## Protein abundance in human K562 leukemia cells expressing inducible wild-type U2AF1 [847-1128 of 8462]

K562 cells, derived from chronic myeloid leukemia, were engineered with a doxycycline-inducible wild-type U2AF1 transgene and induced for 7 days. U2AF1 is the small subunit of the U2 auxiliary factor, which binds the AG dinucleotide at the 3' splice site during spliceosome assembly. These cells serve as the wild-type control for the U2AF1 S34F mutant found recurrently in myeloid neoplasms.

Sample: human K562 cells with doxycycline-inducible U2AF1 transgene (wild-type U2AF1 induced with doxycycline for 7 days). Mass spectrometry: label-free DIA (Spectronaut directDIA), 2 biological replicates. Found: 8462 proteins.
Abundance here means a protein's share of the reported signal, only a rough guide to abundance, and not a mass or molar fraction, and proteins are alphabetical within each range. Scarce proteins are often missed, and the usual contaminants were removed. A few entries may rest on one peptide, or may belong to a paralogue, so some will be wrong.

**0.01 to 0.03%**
gene,protein id,protein name
AAAS,Q9NRG9,Aladin
ABCE1,P61221,ATP-binding cassette sub-family E member 1
ABHD14B,Q96IU4,Putative protein-lysine deacylase ABHD14B
ACADM,P11310,"Medium-chain specific acyl-CoA dehydrogenase, mitochondrial"
ACO2,Q99798,"Aconitate hydratase, mitochondrial"
ACOT7,O00154,Cytosolic acyl coenzyme A thioester hydrolase
ACTR2,P61160,Actin-related protein 2
ADK,P55263,Adenosine kinase
ADSS2,P30520,Adenylosuccinate synthetase isozyme 2
AFG3L2,Q9Y4W6,Mitochondrial inner membrane m-AAA protease component AFG3L2
AIMP2,Q13155,Aminoacyl tRNA synthase complex-interacting multifunctional protein 2
AK1,P00568,Adenylate kinase isoenzyme 1
AKR1A1,P14550,Aldo-keto reductase family 1 member A1
ALDH18A1,P54886,Delta-1-pyrroline-5-carboxylate synthase
ALYREF,Q86V81,THO complex subunit 4
ANKRD28,O15084,Serine/threonine-protein phosphatase 6 regulatory ankyrin repeat subunit A
ANXA6,P08133,Annexin A6
APEH,P13798,Acylamino-acid-releasing enzyme
ARHGEF1,Q92888,Rho guanine nucleotide exchange factor 1
ARHGEF2,Q92974,Rho guanine nucleotide exchange factor 2
ARL8B,Q9NVJ2,ADP-ribosylation factor-like protein 8B
ARPC3,O15145,Actin-related protein 2/3 complex subunit 3
ARPC4,P59998,Actin-related protein 2/3 complex subunit 4
ASCL4,Q6XD76,Achaete-scute homolog 4
ATP5IF1,Q9UII2,"ATPase inhibitor, mitochondrial"
ATP5MK,Q96IX5,"ATP synthase F(0) complex subunit k, mitochondrial"
ATP6V1A,P38606,V-type proton ATPase catalytic subunit A
ATP6V1B2,P21281,"V-type proton ATPase subunit B, brain isoform"
BAG2,O95816,BAG family molecular chaperone regulator 2
BSG,P35613,Basigin
BTF3,P20290,Transcription factor BTF3
BYSL,Q13895,Bystin
CA8,P35219,Carbonic anhydrase-related protein
CAPN2,P17655,Calpain-2 catalytic subunit
CAPNS1,P04632,Calpain small subunit 1
CAPRIN1,Q14444,Caprin-1
CARHSP1,Q9Y2V2,Calcium-regulated heat-stable protein 1
CBX5,P45973,Chromobox protein homolog 5
CCAR1,Q8IX12,Cell division cycle and apoptosis regulator protein 1
CDV3,Q9UKY7,Protein CDV3 homolog
CHCHD3,Q9NX63,MICOS complex subunit MIC19
CHD4,Q14839,Chromodomain-helicase-DNA-binding protein 4
CHERP,Q8IWX8,Calcium homeostasis endoplasmic reticulum protein
CHMP4B,Q9H444,Charged multivesicular body protein 4b
CLTB,P09497,Clathrin light chain B
CNOT2,Q9NZN8,CCR4-NOT transcription complex subunit 2
COASY,Q13057,Bifunctional coenzyme A synthase
COPG2,Q9UBF2,Coatomer subunit gamma-2
COPZ1,P61923,Coatomer subunit zeta-1
CORO1A,P31146,Coronin-1A
CORO1C,Q9ULV4,Coronin-1C
CPNE3,O75131,Copine-3
CPSF6,Q16630,Cleavage and polyadenylation specificity factor subunit 6
CRYZ,Q08257,Quinone oxidoreductase
CTNNBL1,Q8WYA6,Beta-catenin-like protein 1
CUTA,O60888,Protein CutA
CYB5R3,P00387,NADH-cytochrome b5 reductase 3
DAD1,P61803,Dolichyl-diphosphooligosaccharide--protein glycosyltransferase subunit DAD1
DBN1,Q16643,Drebrin
DDB1,Q16531,DNA damage-binding protein 1
DDT,P30046,D-dopachrome decarboxylase
DDX19A,Q9NUU7,ATP-dependent RNA helicase DDX19A
DDX41,Q9UJV9,Probable ATP-dependent RNA helicase DDX41
DDX6,P26196,Probable ATP-dependent RNA helicase DDX6
DHX15,O43143,ATP-dependent RNA helicase DHX15
DHX30,Q7L2E3,ATP-dependent RNA helicase DHX30
DIAPH1,O60610,Protein diaphanous homolog 1
DKC1,O60832,H/ACA ribonucleoprotein complex subunit DKC1
DNAJA1,P31689,DnaJ homolog subfamily A member 1
DNAJA2,O60884,DnaJ homolog subfamily A member 2
DNAJC8,O75937,DnaJ homolog subfamily C member 8
DNM1L,O00429,Dynamin-1-like protein
DNMT1,P26358,DNA (cytosine-5)-methyltransferase 1
DOP1B,Q9Y3R5,Protein DOP1B
DPP3,Q9NY33,Dipeptidyl peptidase 3
DYNC1I2,Q13409,Cytoplasmic dynein 1 intermediate chain 2
ECH1,Q13011,"Delta(3,5)-Delta(2,4)-dienoyl-CoA isomerase, mitochondrial"
ECHS1,P30084,"Enoyl-CoA hydratase, mitochondrial"
EFCAB5,A4FU69,EF-hand calcium-binding domain-containing protein 5
EFHD2,Q96C19,EF-hand domain-containing protein D2
EIF2B5,Q13144,Translation initiation factor eIF2B subunit epsilon
EIF3H,O15372,Eukaryotic translation initiation factor 3 subunit H
EIF3K,Q9UBQ5,Eukaryotic translation initiation factor 3 subunit K
EIF3M,Q7L2H7,Eukaryotic translation initiation factor 3 subunit M
EIF4G2,P78344,Eukaryotic translation initiation factor 4 gamma 2
EIF5B,O60841,Eukaryotic translation initiation factor 5B
ENSA,O43768,Alpha-endosulfine
ERO1A,Q96HE7,ERO1-like protein alpha
ERP44,Q9BS26,Endoplasmic reticulum resident protein 44
EXOSC3,Q9NQT5,Exosome complex component RRP40
EXOSC6,Q5RKV6,Exosome complex component MTR3
FAF2,Q96CS3,FAS-associated factor 2
FAM98B,Q52LJ0,Protein FAM98B
FBXO45,P0C2W1,F-box/SPRY domain-containing protein 1
FDPS,P14324,Farnesyl pyrophosphate synthase
FLOT1,O75955,Flotillin-1
GAPVD1,Q14C86,GTPase-activating protein and VPS9 domain-containing protein 1
GAR1,Q9NY12,H/ACA ribonucleoprotein complex subunit 1
GCLM,P48507,Glutamate--cysteine ligase regulatory subunit
GCN1,Q92616,Stalled ribosome sensor GCN1
GET3,O43681,ATPase GET3
GFM1,Q96RP9,"Elongation factor G, mitochondrial"
GGCT,O75223,Gamma-glutamylcyclotransferase
GNAI2,P04899,Guanine nucleotide-binding protein G(i) subunit alpha-2
GNB1,P62873,Guanine nucleotide-binding protein G(I)/G(S)/G(T) subunit beta-1
GNG5,P63218,Guanine nucleotide-binding protein G(I)/G(S)/G(O) subunit gamma-5
GRPEL1,Q9HAV7,"GrpE protein homolog 1, mitochondrial"
GTPBP4,Q9BZE4,GTP-binding protein 4
H1-10,Q92522,Histone H1.10
HADH,Q16836,"Hydroxyacyl-coenzyme A dehydrogenase, mitochondrial"
HDLBP,Q00341,Vigilin
HEATR1,Q9H583,HEAT repeat-containing protein 1
HEXB,P07686,Beta-hexosaminidase subunit beta
HMBS,P08397,Porphobilinogen deaminase
HNRNPLL,Q8WVV9,Heterogeneous nuclear ribonucleoprotein L-like
HNRNPUL1,Q9BUJ2,Heterogeneous nuclear ribonucleoprotein U-like protein 1
HP1BP3,Q5SSJ5,Heterochromatin protein 1-binding protein 3
HSD17B4,P51659,Peroxisomal multifunctional enzyme type 2
ICAM1,P05362,Intercellular adhesion molecule 1
IGF2BP2,Q9Y6M1,Insulin-like growth factor 2 mRNA-binding protein 2
IK,Q13123,Protein Red
JAGN1,Q8N5M9,Protein jagunal homolog 1
KIF2A,O00139,Kinesin-like protein KIF2A
KIF5B,P33176,Kinesin-1 heavy chain
KPNA6,O60684,Importin subunit alpha-7
LARP1,Q6PKG0,La-related protein 1
LRRC47,Q8N1G4,Leucine-rich repeat-containing protein 47
LSM12,Q3MHD2,Protein LSM12
LSM7,Q9UK45,U6 snRNA-associated Sm-like protein LSm7
LTBP1,Q14766,Latent-transforming growth factor beta-binding protein 1
LUC7L2,Q9Y383,Putative RNA-binding protein Luc7-like 2
LUZP1,Q86V48,Leucine zipper protein 1
MAGEB1,P43366,Melanoma-associated antigen B1
MAT2A,P31153,S-adenosylmethionine synthase isoform type-2
MBNL1,Q9NR56,Muscleblind-like protein 1
MOGS,Q13724,Mannosyl-oligosaccharide glucosidase
MPP1,Q00013,55 kDa erythrocyte membrane protein
MRPS22,P82650,Small ribosomal subunit protein mS22
MTREX,P42285,Exosome RNA helicase MTR4
MYBBP1A,Q9BQG0,Myb-binding protein 1A
MYDGF,Q969H8,Myeloid-derived growth factor
MYL6,P60660,Myosin light polypeptide 6
MYLK,Q15746,"Myosin light chain kinase, smooth muscle"
NAA15,Q9BXJ9,"N-alpha-acetyltransferase 15, NatA auxiliary subunit"
NAA50,Q9GZZ1,N-alpha-acetyltransferase 50
NAPG,Q99747,Gamma-soluble NSF attachment protein
NAXE,Q8NCW5,NAD(P)H-hydrate epimerase
NCBP1,Q09161,Nuclear cap-binding protein subunit 1
NCKAP1,Q9Y2A7,Nck-associated protein 1
NDUFA13,Q9P0J0,NADH dehydrogenase [ubiquinone] 1 alpha subcomplex subunit 13
NDUFA2,O43678,NADH dehydrogenase [ubiquinone] 1 alpha subcomplex subunit 2
NDUFA5,Q16718,NADH dehydrogenase [ubiquinone] 1 alpha subcomplex subunit 5
NDUFAF3,Q9BU61,NADH dehydrogenase [ubiquinone] 1 alpha subcomplex assembly factor 3
NDUFAF4,Q9P032,NADH dehydrogenase [ubiquinone] 1 alpha subcomplex assembly factor 4
NDUFB11,Q9NX14,"NADH dehydrogenase [ubiquinone] 1 beta subcomplex subunit 11, mitochondrial"
NDUFS7,O75251,"NADH dehydrogenase [ubiquinone] iron-sulfur protein 7, mitochondrial"
NDUFV2,P19404,"NADH dehydrogenase [ubiquinone] flavoprotein 2, mitochondrial"
NMT1,P30419,Glycylpeptide N-tetradecanoyltransferase 1
NOLC1,Q14978,Nucleolar and coiled-body phosphoprotein 1
NOP2,P46087,28S rRNA (cytosine(4447)-C(5))-methyltransferase
NOP56,O00567,Nucleolar protein 56
NPEPPS,P55786,Puromycin-sensitive aminopeptidase
NUCKS1,Q9H1E3,Nuclear ubiquitous casein and cyclin-dependent kinase substrate 1
NUMA1,Q14980,Nuclear mitotic apparatus protein 1
NUP205,Q92621,Nuclear pore complex protein Nup205
NUP43,Q8NFH3,Nucleoporin Nup43
OTUB1,Q96FW1,Ubiquitin thioesterase OTUB1
PABPC4,Q13310,Polyadenylate-binding protein 4
PAK2,Q13177,Serine/threonine-protein kinase PAK 2
PALS2,Q9NZW5,Protein PALS2
PDCD6,O75340,Programmed cell death protein 6
PES1,O00541,Pescadillo homolog
PFAS,O15067,Phosphoribosylformylglycinamidine synthase
PFDN2,Q9UHV9,Prefoldin subunit 2
PFDN6,O15212,Prefoldin subunit 6
PGM2,Q96G03,Phosphopentomutase
PGRMC1,O00264,Membrane-associated progesterone receptor component 1
PHF5A,Q7RTV0,PHD finger-like domain-containing protein 5A
PKP4,Q99569,Plakophilin-4
PLD3,Q8IV08,5'-3' exonuclease PLD3
PLOD3,O60568,Multifunctional procollagen lysine hydroxylase and glycosyltransferase LH3
PMPCB,O75439,Mitochondrial-processing peptidase subunit beta
PNN,Q9H307,Pinin
POLR2E,P19388,"DNA-directed RNA polymerases I, II, and III subunit RPABC1"
POLR2H,P52434,"DNA-directed RNA polymerases I, II, and III subunit RPABC3"
POR,P16435,NADPH--cytochrome P450 reductase
PPIF,P30405,"Peptidyl-prolyl cis-trans isomerase F, mitochondrial"
PPM1G,O15355,Protein phosphatase 1G
PPME1,Q9Y570,Protein phosphatase methylesterase 1
PPP1CC,P36873,Serine/threonine-protein phosphatase PP1-gamma catalytic subunit
PPP2R2A,P63151,Serine/threonine-protein phosphatase 2A 55 kDa regulatory subunit B alpha isoform
PRDX4,Q13162,Peroxiredoxin-4
PRPF31,Q8WWY3,U4/U6 small nuclear ribonucleoprotein Prp31
PRPF40A,O75400,Pre-mRNA-processing factor 40 homolog A
PRPF6,O94906,Pre-mRNA-processing factor 6
PRPS2,P11908,Ribose-phosphate pyrophosphokinase 2
PRRC2A,P48634,Protein PRRC2A
PRXL2A,Q9BRX8,Peroxiredoxin-like 2A
PSMD1,Q99460,26S proteasome non-ATPase regulatory subunit 1
PSMD6,Q15008,26S proteasome non-ATPase regulatory subunit 6
PYCR2,Q96C36,Pyrroline-5-carboxylate reductase 2
RAB21,Q9UL25,Ras-related protein Rab-21
RALB,P11234,Ras-related protein Ral-B
RAVER1,Q8IY67,Ribonucleoprotein PTB-binding 1
RBM3,P98179,RNA-binding protein 3
RBM8A,Q9Y5S9,RNA-binding protein 8A
RECQL,P46063,ATP-dependent DNA helicase Q1
REXO2,Q9Y3B8,"Oligoribonuclease, mitochondrial"
RFC5,P40937,Replication factor C subunit 5
RNPS1,Q15287,RNA-binding protein with serine-rich domain 1
RO60,P10155,RNA-binding protein RO60
RPLP1,P05386,Large ribosomal subunit protein P1
RPN2,P04844,Dolichyl-diphosphooligosaccharide--protein glycosyltransferase subunit 2
RPS24,P62847,Small ribosomal subunit protein eS24
RPS27,P42677,Small ribosomal subunit protein eS27
RRM2,P31350,Ribonucleoside-diphosphate reductase subunit M2
RRP12,Q5JTH9,RRP12-like protein
RRP1B,Q14684,Ribosomal RNA processing protein 1 homolog B
RRS1,Q15050,Ribosome biogenesis regulatory protein homolog
SAE1,Q9UBE0,SUMO-activating enzyme subunit 1
SART3,Q15020,"Spliceosome associated factor 3, U4/U6 recycling protein"
SBDS,Q9Y3A5,Ribosome maturation protein SBDS
SCFD1,Q8WVM8,Sec1 family domain-containing protein 1
SEC13,P55735,Protein SEC13 homolog
SEC31A,O94979,Protein transport protein Sec31A
SEC61G,P60059,Protein transport protein Sec61 subunit gamma
SEPTIN8,Q92599,Septin-8
SERPINB1,P30740,Leukocyte elastase inhibitor
SF3A1,Q15459,Splicing factor 3A subunit 1
SF3B6,Q9Y3B4,Splicing factor 3B subunit 6
SH3BGRL3,Q9H299,SH3 domain-binding glutamic acid-rich-like protein 3
SH3GL1,Q99961,Endophilin-A2
SLC25A4,P12235,ADP/ATP translocase 1
SLC3A2,P08195,Amino acid transporter heavy chain SLC3A2
SMAP2,Q8WU79,Stromal membrane-associated protein 2
SMARCE1,Q969G3,SWI/SNF-related matrix-associated actin-dependent regulator of chromatin subfamily E member 1
SNRNP40,Q96DI7,U5 small nuclear ribonucleoprotein 40 kDa protein
SNRPA,P09012,U1 small nuclear ribonucleoprotein A
SNRPD1,P62314,Small nuclear ribonucleoprotein Sm D1
SNW1,Q13573,SNW domain-containing protein 1
SON,P18583,Protein SON
SORD,Q00796,Sorbitol dehydrogenase
SRP68,Q9UHB9,Signal recognition particle subunit SRP68
SRPK1,Q96SB4,SRSF protein kinase 1
SRRT,Q9BXP5,Serrate RNA effector molecule homolog
SSR4,P51571,Translocon-associated protein subunit delta
SSRP1,Q08945,FACT complex subunit SSRP1
STAG2,Q8N3U4,Cohesin subunit SA-2
STOM,P27105,Stomatin
STOML2,Q9UJZ1,"Stomatin-like protein 2, mitochondrial"
STT3A,P46977,Dolichyl-diphosphooligosaccharide--protein glycosyltransferase subunit STT3A
SUPT4H1,P63272,Transcription elongation factor SPT4
TBCB,Q99426,Tubulin-folding cofactor B
TBCE,Q15813,Tubulin-specific chaperone E
TCEA1,P23193,Transcription elongation factor A protein 1
THRAP3,Q9Y2W1,Thyroid hormone receptor-associated protein 3
TIPRL,O75663,TIP41-like protein
TMEM167A,Q8TBQ9,Protein kish-A
TMX1,Q9H3N1,Thioredoxin-related transmembrane protein 1
TNPO1,Q92973,Transportin-1
TNPO3,Q9Y5L0,Transportin-3
TOMM40,O96008,Mitochondrial import receptor subunit TOM40 homolog
TOR1AIP1,Q5JTV8,Torsin-1A-interacting protein 1
TPD52L2,O43399,Tumor protein D54
TPR,P12270,Nucleoprotein TPR
TPT1,P13693,Translationally-controlled tumor protein
TRIP13,Q15645,Pachytene checkpoint protein 2 homolog
TRMT2A,Q8IZ69,tRNA (uracil-5-)-methyltransferase homolog A
TTC1,Q99614,Tetratricopeptide repeat protein 1
TUBB6,Q9BUF5,Tubulin beta-6 chain
TXNRD1,Q16881,"Thioredoxin reductase 1, cytoplasmic"
TXNRD2,Q9NNW7,"Thioredoxin reductase 2, mitochondrial"
UBLCP1,Q8WVY7,Ubiquitin-like domain-containing CTD phosphatase 1
UFD1,Q92890,Ubiquitin recognition factor in ER-associated degradation protein 1
UQCRB,P14927,Cytochrome b-c1 complex subunit 7
UQCRH,P07919,"Cytochrome b-c1 complex subunit 6, mitochondrial"
UQCRQ,O14949,Cytochrome b-c1 complex subunit 8
USP10,Q14694,Ubiquitin carboxyl-terminal hydrolase 10
VBP1,P61758,Prefoldin subunit 3
VMA21,Q3ZAQ7,Vacuolar ATPase assembly integral membrane protein VMA21
VWA8,A3KMH1,von Willebrand factor A domain-containing protein 8
XPO7,Q9UIA9,Exportin-7